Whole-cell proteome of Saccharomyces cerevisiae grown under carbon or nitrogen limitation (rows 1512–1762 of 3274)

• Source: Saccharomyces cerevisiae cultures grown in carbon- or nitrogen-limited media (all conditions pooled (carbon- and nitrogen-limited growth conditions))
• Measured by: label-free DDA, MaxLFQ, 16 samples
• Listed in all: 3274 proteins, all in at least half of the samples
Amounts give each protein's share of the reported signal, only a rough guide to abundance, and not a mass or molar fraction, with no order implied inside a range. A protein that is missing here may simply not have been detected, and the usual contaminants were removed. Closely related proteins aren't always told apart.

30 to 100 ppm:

| gene | accession |
| --- | --- |
| ABF1 | P14164 |
| ABZ1 | P37254 |
| AIM24 | P47127 |
| AIM6 | Q07716 |
| ALE1 | Q08548 |
| ALG11 | P53954 |
| ALG2 | P43636 |
| ALG5 | P40350 |
| ANP1 | P32629 |
| APD1 | P38281 |
| APL2 | P36000 |
| APL4 | Q12028 |
| APS3 | P47064 |
| ARP4 | P80428 |
| ASG1 | P40467 |
| ATG42 | P38109 |
| ATO3 | Q12359 |
| ATP11 | P32453 |
| AVL9 | Q12500 |
| BCP1 | Q06338 |
| BET4 | Q00618 |
| BRO1 | P48582 |
| BUD14 | P27637 |
| BUD21 | Q08492 |
| CAB2 | P40506 |
| CAF40 | P53829 |
| CAJ1 | P39101 |
| CBP3 | P21560 |
| CDC1 | P40986 |
| CDC53 | Q12018 |
| CDC73 | Q06697 |
| CHS1 | P08004 |
| CHS5 | Q12114 |
| CHZ1 | P40019 |
| CIT2 | P08679 |
| CKI1 | P20485 |
| CKS1 | P20486 |
| COG3 | P40094 |
| COG7 | P53195 |
| COT1 | P32798 |
| COX12 | Q01519 |
| CTR86 | P25355 |
| CWP1 | P28319 |
| DBP6 | P53734 |
| DCG1 | P32460 |
| DCP2 | P53550 |
| DFG5 | Q05031 |
| DID2 | P69771 |
| DJP1 | P40564 |
| DPB4 | Q04603 |
| DRE2 | P36152 |
| DRS1 | P32892 |
| DST1 | P07273 |
| DTD1 | Q07648 |
| EFM1 | P38732 |
| ELP3 | Q02908 |
| EMC10 | Q12025 |
| ENT1 | Q12518 |
| EPS1 | P40557 |
| ERB1 | Q04660 |
| ERV41 | Q04651 |
| FAR8 | Q05040 |
| FCY2 | P17064 |
| FIP1 | P45976 |
| FLC3 | P53121 |
| FMP41 | P53889 |
| FUB1 | P25659 |
| GCD10 | P41814 |
| GCD2 | P12754 |
| GDT1 | P38301 |
| GEA1 | P47102 |
| GEA2 | P39993 |
| GON7 | P46984 |
| GPI16 | P38875 |
| GPN2 | Q08726 |
| GPN3 | Q06543 |
| GRH1 | Q04410 |
| GRX7 | P38068 |
| GTR2 | P53290 |
| HEM15 | P16622 |
| HEM4 | P06174 |
| HMO1 | Q03973 |
| HSE1 | P38753 |
| HUB1 | Q6Q546 |
| IKI1 | P38874 |
| IMP3 | P32899 |
| ISW2 | Q08773 |
| KTR4 | P38131 |
| LAG1 | P38703 |
| LAG2 | Q92325 |
| LCB3 | P47013 |
| LCB4 | Q12246 |
| LEC1 | Q06839 |
| LHS1 | P36016 |
| LIP1 | Q03579 |
| LOS1 | P33418 |
| LSB5 | P25369 |
| LYP1 | P32487 |
| MAD2 | P40958 |
| MAK16 | P10962 |
| MAK21 | Q12176 |
| MAP2 | P38174 |
| MCM1 | P11746 |
| MCT1 | Q12283 |
| MCY1 | P53206 |
| MDH2 | P22133 |
| MDM20 | Q12387 |
| MDN1 | Q12019 |
| MED4 | Q12343 |
| MEH1 | Q02205 |
| MFT1 | P33441 |
| MMS1 | Q06211 |
| MNN10 | P50108 |
| MPP10 | P47083 |
| MRP20 | P32387 |
| MRPL3 | P36516 |
| MRPL4 | P36517 |
| MRPL51 | Q06090 |
| MSN5 | P52918 |
| MTR10 | Q99189 |
| MYO4 | P32492 |
| MYO5 | Q04439 |
| NAB3 | P38996 |
| NAS2 | P40555 |
| NAT1 | P12945 |
| NBP2 | Q12163 |
| NCB2 | Q92317 |
| NDI1 | P32340 |
| NET1 | P47035 |
| NMT1 | P14743 |
| NNT1 | Q05874 |
| NOG2 | P53742 |
| NOP16 | P40007 |
| NPL6 | P32832 |
| NUM1 | Q00402 |
| NUP170 | P38181 |
| NUP49 | Q02199 |
| NUP57 | P48837 |
| OM14 | P38325 |
| OPI10 | Q08202 |
| OST2 | P46964 |
| OST3 | P48439 |
| OTU1 | P43558 |
| PAM17 | P36147 |
| PBA1 | Q05778 |
| PCC1 | Q3E833 |
| PCS60 | P38137 |
| PEP1 | P32319 |
| PFF1 | P38244 |
| PHA2 | P32452 |
| PHO91 | P27514 |
| PIN4 | P34217 |
| PKR1 | Q03880 |
| PNC1 | P53184 |
| PNO1 | Q99216 |
| PRI1 | P10363 |
| PRO1 | P32264 |
| PRP19 | P32523 |
| PRS2 | P38620 |
| PTH2 | P34222 |
| PUF4 | P25339 |
| PUS7 | Q08647 |
| QDR3 | P38227 |
| RAM2 | P29703 |
| REX2 | P54964 |
| RGP1 | P16664 |
| RIA1 | P53893 |
| RIO2 | P40160 |
| RIX1 | P38883 |
| RLP7 | P40693 |
| RMD9 | P53140 |
| RNA15 | P25299 |
| RPA49 | Q01080 |
| RPC11 | Q04307 |
| RPC37 | P36121 |
| RRP9 | Q06506 |
| RSA3 | Q05942 |
| RSC2 | Q06488 |
| RSC9 | Q03124 |
| RSR1 | P13856 |
| RUP1 | Q12242 |
| SAM3 | Q08986 |
| SAP185 | P40856 |
| SCH9 | P11792 |
| SED4 | P25365 |
| SHE2 | P36068 |
| SHE4 | P51534 |
| SIL1 | Q08199 |
| SIN4 | P32259 |
| SIS2 | P36024 |
| SKI3 | P17883 |
| SLM4 | P38247 |
| SNC1 | P31109 |
| SOF1 | P33750 |
| SPE4 | Q12455 |
| SPN1 | Q06505 |
| SRB4 | P32569 |
| SRC1 | Q03707 |
| SRP72 | P38688 |
| SSA4 | P22202 |
| SSQ1 | Q05931 |
| STT4 | P37297 |
| SUI1 | P32911 |
| SUN4 | P53616 |
| SVL3 | Q03088 |
| TAF6 | P53040 |
| TAN1 | P53072 |
| TAT1 | P38085 |
| TDA10 | P42938 |
| TDA2 | P40045 |
| TFS1 | P14306 |
| THI20 | Q08224 |
| THO1 | P40040 |
| TIF4632 | P39936 |
| TIM50 | Q02776 |
| TLG1 | Q03322 |
| TOS7 | Q08157 |
| TPO3 | Q06451 |
| TPS2 | P31688 |
| TRM2 | P33753 |
| TRM5 | P38793 |
| TRM732 | Q03496 |
| TRS31 | Q03337 |
| TSC10 | P38342 |
| TYW1 | Q08960 |
| UBA4 | P38820 |
| UBC8 | P28263 |
| UGA2 | P38067 |
| UME1 | Q03010 |
| URA10 | P30402 |
| URA8 | P38627 |
| UTP7 | P40055 |
| VBA4 | Q04602 |
| VPS9 | P54787 |
| VTC3 | Q02725 |
| YBR053C | P38235 |
| YCR090C | P25654 |
| YDL144C | Q07589 |
| YGR017W | P53210 |
| YGR266W | P53326 |
| YHR112C | P38716 |
| YIF1 | P53845 |
| YIP4 | P53093 |
| YIR035C | P40579 |
| YJU3 | P28321 |
| YKL100C | P34248 |
| YLH47 | Q06493 |
| YME1 | P32795 |
| YME2 | P32843 |
| YML131W | Q03102 |
| YPR127W | Q06494 |